# NAGK (BcrAD_BadFG domain-containing protein), Cavia porcellus

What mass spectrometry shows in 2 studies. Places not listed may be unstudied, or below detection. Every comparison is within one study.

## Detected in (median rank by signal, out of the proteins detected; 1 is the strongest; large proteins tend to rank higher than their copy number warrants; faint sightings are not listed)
sclera — no. 1200 of 6100 (1 study)
choroid — no. 1400 of 6700 (1 study)
cochlea — no. 840 of 1300 (1 study)
retina — no. 2700 of 6600 (1 study)